Drosophila melanogaster l(2)k14505 – Lethal (2) k14505, isoform A [Q9VID7]

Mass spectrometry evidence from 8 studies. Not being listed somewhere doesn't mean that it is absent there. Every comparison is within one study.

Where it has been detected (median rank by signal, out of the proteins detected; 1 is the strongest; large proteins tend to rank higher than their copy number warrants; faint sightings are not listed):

flight muscle: #1200 of 2200 (1 study)
whole body: #1900 of 4900 (2 studies, 800 to 3000)
prepupa: #2600 of 6900 (1 study)
larva: #2500 of 5100 (2 studies, 2400 to 2600)
S2R+ cells: #2400 of 4200 (1 study)
testis: #3100 of 5700 (1 study)

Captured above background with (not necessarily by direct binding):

formaldehyde crosslinked vs non-crosslinked [oligo-dT polyA+ RNA pull-downs from Drosophila S2 cells]: quantified only in FA (n=3)